**DRG1, Uncharacterized protein, Equus caballus**

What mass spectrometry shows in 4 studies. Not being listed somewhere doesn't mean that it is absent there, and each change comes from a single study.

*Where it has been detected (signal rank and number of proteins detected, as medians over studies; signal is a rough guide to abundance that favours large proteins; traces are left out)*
myofibroblasts | no. 1100 of 3200 (1 study)
right ventricle | no. 2100 of 4600 (1 study)
right atrium | no. 2100 of 4800 (1 study)
left ventricle | no. 2200 of 4500 (1 study)
left atrium | no. 2300 of 4500 (1 study)
articular cartilage | no. 1900 of 3000 (1 study)
superficial digital flexor tendon | no. 3200 of 4600 (1 study)